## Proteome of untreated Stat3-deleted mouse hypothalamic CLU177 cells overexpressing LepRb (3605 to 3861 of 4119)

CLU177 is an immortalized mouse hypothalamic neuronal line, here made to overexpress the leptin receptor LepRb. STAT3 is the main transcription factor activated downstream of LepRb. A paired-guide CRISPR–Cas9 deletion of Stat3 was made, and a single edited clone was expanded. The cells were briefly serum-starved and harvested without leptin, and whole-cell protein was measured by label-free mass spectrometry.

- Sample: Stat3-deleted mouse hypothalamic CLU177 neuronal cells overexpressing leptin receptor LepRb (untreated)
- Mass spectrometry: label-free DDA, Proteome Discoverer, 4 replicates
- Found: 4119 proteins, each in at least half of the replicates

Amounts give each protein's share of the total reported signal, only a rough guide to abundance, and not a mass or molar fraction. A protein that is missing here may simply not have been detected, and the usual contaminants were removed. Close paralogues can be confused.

Pbx1 (Pre-B-cell leukemia transcription factor 1): 4.6 ppm; Ubp1 (Upstream-binding protein 1): 4.6 ppm; Trim25 (E3 ubiquitin/ISG15 ligase TRIM25): 4.6 ppm; Camsap1 (Calmodulin-regulated spectrin-associated protein 1): 4.6 ppm; Cpq (Carboxypeptidase Q): 4.5 ppm; Otulin (Ubiquitin thioesterase otulin): 4.5 ppm; Nup43 (Nucleoporin Nup43): 4.5 ppm; Otud7b (OTU domain-containing protein 7B): 4.5 ppm; Ints4 (Integrator complex subunit 4): 4.5 ppm; Sel1l (Protein sel-1 homolog 1): 4.5 ppm; Txndc15 (Thioredoxin domain-containing protein 15): 4.5 ppm; F3 (Tissue factor): 4.5 ppm; Cdk16 (Cyclin-dependent kinase 16): 4.5 ppm; Aif1l (Allograft inflammatory factor 1-like): 4.5 ppm; Igf1r (Insulin-like growth factor 1 receptor): 4.5 ppm; Lpgat1 (Acyl-CoA:lysophosphatidylglycerol acyltransferase 1): 4.5 ppm; Apbb2 (Amyloid beta precursor protein binding family B member 2): 4.4 ppm; Mboat7 (Membrane-bound acylglycerophosphatidylinositol O-acyltransferase MBOAT7): 4.4 ppm; Ska1 (SKA complex subunit 1): 4.4 ppm; Myo1d (Unconventional myosin-Id): 4.4 ppm; Gabarapl2 (Gamma-aminobutyric acid receptor-associated protein-like 2): 4.4 ppm.
Meaf6 (Chromatin modification-related protein MEAF6): 4.4 ppm; Pogz (Pogo transposable element with ZNF domain): 4.4 ppm; Topbp1 (DNA topoisomerase 2-binding protein 1): 4.4 ppm; Gpc6 (Glypican-6): 4.4 ppm; Gsk3a (Glycogen synthase kinase-3 alpha): 4.4 ppm; Zfpl1 (Zinc finger protein-like 1): 4.4 ppm; Rab4b (Ras-related protein Rab-4B): 4.4 ppm; Aga (N(4)-(beta-N-acetylglucosaminyl)-L-asparaginase): 4.4 ppm; Plk1 (Serine/threonine-protein kinase PLK1): 4.3 ppm; Dhx8 (ATP-dependent RNA helicase DHX8): 4.3 ppm; Armc8 (Armadillo repeat-containing protein 8): 4.3 ppm; Znf512 (Zinc finger protein 512): 4.3 ppm; Dtd1 (D-aminoacyl-tRNA deacylase 1): 4.3 ppm; Pals1 (Protein PALS1): 4.3 ppm; Nfat5 (Nuclear factor of activated T-cells 5): 4.3 ppm; Adat3 (Probable inactive tRNA-specific adenosine deaminase-like protein 3): 4.3 ppm; Noa1 (Nitric oxide-associated protein 1): 4.3 ppm; Klhl22 (Kelch-like protein 22): 4.2 ppm; Pdcd4 (Programmed cell death protein 4): 4.2 ppm; Mlkl (Mixed lineage kinase domain-like protein): 4.2 ppm; Pigu (GPI-anchor transamidase component PIGU): 4.2 ppm.
Riok1 (Serine/threonine-protein kinase RIO1): 4.2 ppm; Prpf39 (Pre-mRNA-processing factor 39): 4.2 ppm; Dnajc1 (DnaJ homolog subfamily C member 1): 4.2 ppm; Znrd2 (Protein ZNRD2): 4.2 ppm; Map3k2 (Mitogen-activated protein kinase kinase kinase 2): 4.2 ppm; Smad1 (Mothers against decapentaplegic homolog 1): 4.2 ppm; Dpy19l1 (Protein C-mannosyl-transferase DPY19L1): 4.2 ppm; Pycr1 (Pyrroline-5-carboxylate reductase 1, mitochondrial): 4.2 ppm; Timm17b (Mitochondrial import inner membrane translocase subunit Tim17-B): 4.2 ppm; Mrpl53 (Large ribosomal subunit protein mL53): 4.1 ppm; Bnip2 (BCL2/adenovirus E1B 19 kDa protein-interacting protein 2): 4.1 ppm; Trappc4 (Trafficking protein particle complex subunit 4): 4.1 ppm; Aar2 (Protein AAR2 homolog): 4.1 ppm; Pard3 (Partitioning defective 3 homolog): 4.1 ppm; Rprd2 (Regulation of nuclear pre-mRNA domain-containing protein 2): 4.1 ppm; Hdac7 (Histone deacetylase 7): 4.1 ppm; Lancl1 (Glutathione S-transferase LANCL1): 4.1 ppm; Hemk2 (Methyltransferase HEMK2): 4.1 ppm; Relch (RAB11-binding protein RELCH): 4.1 ppm; Tpbg (Trophoblast glycoprotein): 4.1 ppm; Rtf2 (Replication termination factor 2): 4 ppm.
Smpd2 (Sphingomyelin phosphodiesterase 2): 4 ppm; Rngtt (mRNA-capping enzyme): 4 ppm; Ssu72 (RNA polymerase II subunit A C-terminal domain phosphatase SSU72): 4 ppm; Klc4 (Kinesin light chain 4): 4 ppm; Ctu2 (Cytoplasmic tRNA 2-thiolation protein 2): 4 ppm; Med27 (Mediator of RNA polymerase II transcription subunit 27): 4 ppm; Aars2 (Alanine--tRNA ligase, mitochondrial): 4 ppm; Gtf3c4 (General transcription factor 3C polypeptide 4): 4 ppm; Tanc1 (Protein TANC1): 4 ppm; Yy1 (Transcriptional repressor protein YY1): 3.9 ppm; Atg7 (Ubiquitin-like modifier-activating enzyme ATG7): 3.9 ppm; Igf2r (Cation-independent mannose-6-phosphate receptor): 3.9 ppm; Vma22 (Vacuolar ATPase assembly protein VMA22): 3.9 ppm; Samd4a (Protein Smaug homolog 1): 3.9 ppm; Alg2 (Alpha-1,3/1,6-mannosyltransferase ALG2): 3.9 ppm; Emc10 (ER membrane protein complex subunit 10): 3.9 ppm; Eefsec (Selenocysteine-specific elongation factor): 3.9 ppm; Clta (Clathrin light chain A): 3.9 ppm; Arl8a (ADP-ribosylation factor-like protein 8A): 3.9 ppm; Ccdc51 (Mitochondrial potassium channel): 3.9 ppm; Mrpl20 (Large ribosomal subunit protein bL20m): 3.9 ppm.
Ube2f (NEDD8-conjugating enzyme UBE2F): 3.9 ppm; Timm29 (Mitochondrial import inner membrane translocase subunit Tim29): 3.9 ppm; Tdrd3 (Tudor domain-containing protein 3): 3.8 ppm; Arpc1a (Actin-related protein 2/3 complex subunit 1A): 3.8 ppm; Mrpl43 (Large ribosomal subunit protein mL43): 3.8 ppm; Fhod1 (FH1/FH2 domain-containing protein 1): 3.8 ppm; Cct6b (T-complex protein 1 subunit zeta-2): 3.8 ppm; Nt5dc3 (5'-nucleotidase domain-containing protein 3): 3.8 ppm; Ilvbl (2-hydroxyacyl-CoA lyase 2): 3.8 ppm; Ric8a (Chaperone Ric-8A): 3.8 ppm; Trabd (TraB domain-containing protein): 3.8 ppm; Mtor (Serine/threonine-protein kinase mTOR): 3.8 ppm; Ccdc80 (Coiled-coil domain-containing protein 80): 3.8 ppm; Elovl1 (Very long chain fatty acid elongase 1): 3.8 ppm; Mia2 (Melanoma inhibitory activity protein 2): 3.8 ppm; Dcaf13 (DDB1- and CUL4-associated factor 13): 3.8 ppm; Ube2j2 (Ubiquitin-conjugating enzyme E2 J2): 3.8 ppm; Q8K039 (Uncharacterized protein KIAA1143 homolog): 3.8 ppm; Abhd10 (Palmitoyl-protein thioesterase ABHD10, mitochondrial): 3.8 ppm; Dera (Deoxyribose-phosphate aldolase): 3.8 ppm; Q8C5K5 (Uncharacterized protein CXorf38 homolog): 3.8 ppm.
Uprt (Uracil phosphoribosyltransferase homolog): 3.8 ppm; Chkb (Choline/ethanolamine kinase): 3.8 ppm; Rab11a (Ras-related protein Rab-11A): 3.8 ppm; Vps16 (Vacuolar protein sorting-associated protein 16 homolog): 3.7 ppm; Nsun5 (28S rRNA (cytosine-C(5))-methyltransferase): 3.7 ppm; Mta3 (Metastasis-associated protein MTA3): 3.7 ppm; Hdgfl3 (Hepatoma-derived growth factor-related protein 3): 3.7 ppm; Smg5 (Nonsense-mediated mRNA decay factor SMG5): 3.7 ppm; Dhrs13 (Dehydrogenase/reductase SDR family member 13): 3.7 ppm; Vps26c (Vacuolar protein sorting-associated protein 26C): 3.7 ppm; Tubgcp3 (Gamma-tubulin complex component 3): 3.6 ppm; Cdca3 (Cell division cycle-associated protein 3): 3.6 ppm; Patl1 (Protein PAT1 homolog 1): 3.6 ppm; Atg16l1 (Autophagy-related protein 16-1): 3.6 ppm; Tmlhe (Trimethyllysine dioxygenase, mitochondrial): 3.6 ppm; Tigar (Fructose-2,6-bisphosphatase TIGAR): 3.6 ppm; Tbc1d1 (TBC1 domain family member 1): 3.6 ppm; Man1a2 (Mannosyl-oligosaccharide 1,2-alpha-mannosidase IB): 3.5 ppm; Cd2bp2 (CD2 antigen cytoplasmic tail-binding protein 2): 3.5 ppm; Tram1 (Translocating chain-associated membrane protein 1): 3.5 ppm; Isyna1 (Inositol-3-phosphate synthase 1): 3.5 ppm.
Lrrc20 (Leucine-rich repeat-containing protein 20): 3.5 ppm; Lsm1 (U6 snRNA-associated Sm-like protein LSm1): 3.5 ppm; Fbxo6 (F-box only protein 6): 3.5 ppm; Ppip5k1 (Inositol hexakisphosphate and diphosphoinositol-pentakisphosphate kinase 1): 3.5 ppm; Nedd1 (Protein NEDD1): 3.5 ppm; Pigk (GPI-anchor transamidase): 3.5 ppm; Myo18a (Unconventional myosin-XVIIIa): 3.5 ppm; Fdxr (NADPH:adrenodoxin oxidoreductase, mitochondrial): 3.5 ppm; Coasy (Bifunctional coenzyme A synthase): 3.5 ppm; Afap1 (Actin filament-associated protein 1): 3.5 ppm; Tm2d2 (TM2 domain-containing protein 2): 3.4 ppm; Rab22a (Ras-related protein Rab-22A): 3.4 ppm; Shq1 (Protein SHQ1 homolog): 3.4 ppm; Cr1l (Complement component receptor 1-like protein): 3.4 ppm; Hmces (Abasic site processing protein HMCES): 3.4 ppm; Gatd1 (Glutamine amidotransferase-like class 1 domain-containing protein 1): 3.4 ppm; Hdhd3 (Haloacid dehalogenase-like hydrolase domain-containing protein 3): 3.4 ppm; Iqcb1 (IQ calmodulin-binding motif-containing protein 1): 3.4 ppm; Rpap1 (RNA polymerase II-associated protein 1): 3.4 ppm; Pank3 (Pantothenate kinase 3): 3.4 ppm; Rbbp9 (Serine hydrolase RBBP9): 3.4 ppm.
Ift74 (Intraflagellar transport protein 74 homolog): 3.4 ppm; Mtnd4 (NADH-ubiquinone oxidoreductase chain 4): 3.4 ppm; Ube2e2 (Ubiquitin-conjugating enzyme E2 E2): 3.4 ppm; Runx1 (Runt-related transcription factor 1): 3.4 ppm; Rsl24d1 (Probable ribosome biogenesis protein RLP24): 3.4 ppm; Osbpl8 (Oxysterol-binding protein-related protein 8): 3.4 ppm; Stx8 (Syntaxin-8): 3.4 ppm; Nkap (NF-kappa-B-activating protein): 3.4 ppm; Csnk1e (Casein kinase I isoform epsilon): 3.3 ppm; Ermp1 (Endoplasmic reticulum metallopeptidase 1): 3.3 ppm; Brd8 (Bromodomain-containing protein 8): 3.3 ppm; Nceh1 (Neutral cholesterol ester hydrolase 1): 3.3 ppm; Nedd4l (E3 ubiquitin-protein ligase NEDD4-like): 3.3 ppm; Parp12 (Protein mono-ADP-ribosyltransferase PARP12): 3.3 ppm; Zyg11b (Protein zyg-11 homolog B): 3.3 ppm; Brd3 (Bromodomain-containing protein 3): 3.3 ppm; Tulp3 (Tubby-related protein 3): 3.3 ppm; Qtrt2 (Queuine tRNA-ribosyltransferase accessory subunit 2): 3.3 ppm; Ctif (CBP80/20-dependent translation initiation factor): 3.3 ppm; Med12 (Mediator of RNA polymerase II transcription subunit 12): 3.3 ppm; Wipf2 (WAS/WASL-interacting protein family member 2): 3.3 ppm.
Kin (DNA/RNA-binding protein KIN17): 3.3 ppm; Polb (DNA polymerase beta): 3.2 ppm; Armcx3 (Armadillo repeat-containing X-linked protein 3): 3.2 ppm; Dgcr8 (Microprocessor complex subunit DGCR8): 3.2 ppm; Arl2bp (ADP-ribosylation factor-like protein 2-binding protein): 3.2 ppm; Golga5 (Golgin subfamily A member 5): 3.2 ppm; Prkd1 (Serine/threonine-protein kinase D1): 3.2 ppm; Rap2a (Ras-related protein Rap-2a): 3.2 ppm; Nfya (Nuclear transcription factor Y subunit alpha): 3.2 ppm; Mapk8 (Mitogen-activated protein kinase 8): 3.1 ppm; Helb (DNA helicase B): 3.1 ppm; Tmem160 (Transmembrane protein 160): 3.1 ppm; Atp6v0a1 (V-type proton ATPase 116 kDa subunit a 1): 3.1 ppm; Heatr6 (HEAT repeat-containing protein 6): 3.1 ppm; Clptm1l (Lipid scramblase CLPTM1L): 3.1 ppm; Wbp2 (WW domain-binding protein 2): 3.1 ppm; Tbcc (Tubulin-specific chaperone C): 3.1 ppm; Scaf8 (SR-related and CTD-associated factor 8): 3.1 ppm; Pole2 (DNA polymerase epsilon subunit 2): 3.1 ppm; Uhrf2 (E3 ubiquitin-protein ligase UHRF2): 3.1 ppm; Lrrc41 (Leucine-rich repeat-containing protein 41): 3.1 ppm.
Mtnd5 (NADH-ubiquinone oxidoreductase chain 5): 3 ppm; Eogt (EGF domain-specific O-linked N-acetylglucosamine transferase): 3 ppm; Arl6ip4 (ADP-ribosylation factor-like protein 6-interacting protein 4): 3 ppm; Ttpal (Alpha-tocopherol transfer protein-like): 3 ppm; Jam3 (Junctional adhesion molecule C): 3 ppm; Fbxo22 (F-box only protein 22): 3 ppm; Dcp1a (mRNA-decapping enzyme 1A): 3 ppm; Ogfod3 (2-oxoglutarate and iron-dependent oxygenase domain-containing protein 3): 3 ppm; Fkbp15 (FK506-binding protein 15): 3 ppm; Gpatch8 (G patch domain-containing protein 8): 2.9 ppm; Znf598 (E3 ubiquitin-protein ligase ZNF598): 2.9 ppm; Ehmt1 (Histone-lysine N-methyltransferase EHMT1): 2.9 ppm; Psme4 (Proteasome activator complex subunit 4): 2.9 ppm; Nme7 (Nucleoside diphosphate kinase homolog 7): 2.9 ppm; Jund (Transcription factor JunD): 2.9 ppm; Ufl1 (E3 UFM1-protein ligase 1): 2.9 ppm; Frs2 (Fibroblast growth factor receptor substrate 2): 2.9 ppm; Arfgef2 (Brefeldin A-inhibited guanine nucleotide-exchange protein 2): 2.9 ppm; Itsn2 (Intersectin-2): 2.9 ppm; Fut11 (GDP-fucose protein O-fucosyltransferase 4): 2.9 ppm; Atp11c (Phospholipid-transporting ATPase 11C): 2.9 ppm.
Dhcr24 (Delta(24)-sterol reductase): 2.9 ppm; Chek1 (Serine/threonine-protein kinase Chk1): 2.9 ppm; Cdc42ep3 (Cdc42 effector protein 3): 2.9 ppm; Xpo4 (Exportin-4): 2.8 ppm; Efna5 (Ephrin-A5): 2.8 ppm; Maff (Transcription factor MafF): 2.8 ppm; Kirrel1 (Kin of IRRE-like protein 1): 2.8 ppm; Pisd (Phosphatidylserine decarboxylase proenzyme, mitochondrial): 2.8 ppm; Gins2 (DNA replication complex GINS protein PSF2): 2.8 ppm; Ptp4a2 (Protein tyrosine phosphatase type IVA 2): 2.8 ppm; Map4k4 (Mitogen-activated protein kinase kinase kinase kinase 4): 2.8 ppm; Tspan9 (Tetraspanin-9): 2.8 ppm; Rab39b (Ras-related protein Rab-39B): 2.8 ppm; Myh8 (Myosin-8): 2.8 ppm; Tbl1xr1 (F-box-like/WD repeat-containing protein TBL1XR1): 2.8 ppm; Mrpl49 (Large ribosomal subunit protein mL49): 2.8 ppm; Clns1a (Methylosome subunit pICln): 2.8 ppm; Coil (Coilin): 2.7 ppm; Chst14 (Carbohydrate sulfotransferase 14): 2.7 ppm; Arl14ep (ARL14 effector protein): 2.7 ppm; Snrnp27 (U4/U6.U5 small nuclear ribonucleoprotein 27 kDa protein): 2.7 ppm.
Tfdp1 (Transcription factor Dp-1): 2.7 ppm; Hsdl1 (Inactive hydroxysteroid dehydrogenase-like protein 1): 2.7 ppm; Agpat4 (1-acyl-sn-glycerol-3-phosphate acyltransferase delta): 2.7 ppm; Kdelr1 (ER lumen protein-retaining receptor 1): 2.7 ppm; Eloa (Elongin-A): 2.7 ppm; Ccny (Cyclin-Y): 2.7 ppm; Mphosph6 (M-phase phosphoprotein 6): 2.7 ppm; Ahcyl2 (Putative adenosylhomocysteinase 3): 2.7 ppm; Crebbp (Histone lysine acetyltransferase CREBBP): 2.7 ppm; Fnbp1 (Formin-binding protein 1): 2.7 ppm; Gmip (GEM-interacting protein): 2.6 ppm; Stx17 (Syntaxin-17): 2.6 ppm; Uqcc1 (Ubiquinol-cytochrome c reductase complex assembly factor 1): 2.6 ppm; Chchd6 (MICOS complex subunit Mic25): 2.6 ppm; Cpsf4 (Cleavage and polyadenylation specificity factor subunit 4): 2.6 ppm; Kif22 (Kinesin-like protein KIF22): 2.6 ppm; Guk1 (Guanylate kinase): 2.6 ppm; Katna1 (Katanin p60 ATPase-containing subunit A1): 2.6 ppm; Adat2 (tRNA-specific adenosine deaminase 2): 2.6 ppm; Dyrk1a (Dual specificity tyrosine-phosphorylation-regulated kinase 1A): 2.6 ppm; Ptrhd1 (Putative peptidyl-tRNA hydrolase PTRHD1): 2.6 ppm.
Eml1 (Echinoderm microtubule-associated protein-like 1): 2.6 ppm; Ttc39b (Tetratricopeptide repeat protein 39B): 2.6 ppm; Tor1a (Torsin-1A): 2.6 ppm; Prkd2 (Serine/threonine-protein kinase D2): 2.5 ppm; Dph5 (Diphthine methyl ester synthase): 2.5 ppm.